# RPS7C Small ribosomal subunit protein eS7x, Arabidopsis thaliana [Q8LD03]

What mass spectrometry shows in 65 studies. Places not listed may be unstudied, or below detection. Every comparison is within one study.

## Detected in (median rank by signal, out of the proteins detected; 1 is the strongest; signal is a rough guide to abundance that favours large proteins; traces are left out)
mature pollen; rank 120 of 3700 (1 study)
seed; rank 210 of 4600 (2 studies, 200 to 220)
whole plant; rank 250 of 4600 (5 studies, 170 to 510)
cultured cells; rank 290 of 3500 (3 studies, 56 to 650)
root; rank 400 of 5700 (6 studies, 190 to 1400)
shoot; rank 380 of 4400 (5 studies, 290 to 860)
seedling; rank 350 of 3800 (20 studies, middle half 270 to 590)
embryo; rank 250 of 1900 (1 study)
cell suspension culture; rank 440 of 4800 (1 study)
seedling (Arabidopsis thaliana with Actinacidiphila bryophytorum); rank 360 of 2400 (1 study)
seedling (Arabidopsis thaliana with Actinacidiphila cocklensis); rank 410 of 2400 (1 study)
rosette; rank 480 of 3100 (4 studies, 440 to 730)
leaf; rank 540 of 2600 (13 studies, middle half 390 to 700)
dry seed; rank 750 of 2800 (1 study)

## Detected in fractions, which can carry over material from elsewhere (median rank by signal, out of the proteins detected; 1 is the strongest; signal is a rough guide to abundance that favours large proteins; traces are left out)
cell suspension culture, soluble fraction; rank 120 of 6000 (1 study)
root, plasma membrane; rank 210 of 4800 (1 study)
inflorescence, nuclei-enriched extract; rank 180 of 3200 (1 study)
leaf, cell wall; rank 190 of 2300 (1 study)
leaf, membranes; rank 230 of 2600 (1 study)
cultured cells, clathrin-coated vesicles; rank 300 of 3400 (1 study)
cotyledon, soluble fraction; rank 390 of 1800 (1 study)
leaf, thylakoid membranes; rank 430 of 2000 (1 study)
seed, monosomes; rank 800 of 6300 (1 study)
seed, polysomes; rank 740 of 5300 (1 study)

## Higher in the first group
phosphate vs phosphate-starved — Arabidopsis thaliana suspension cell cultures — 1.9-fold (n=4)
combined high light and chilling stress (72 h) vs control conditions, in Col-0 — rosette leaves of Arabidopsis thaliana Col-0 plants — 2.3-fold (n=3)
26 h vs 6 h after imbibition — seeds of Arabidopsis thaliana Col-0 — 1.6-fold (n=3)
48 h phosphate resupply vs continued phosphate starvation — shoots of Arabidopsis thaliana seedlings — 2.5-fold (n=4)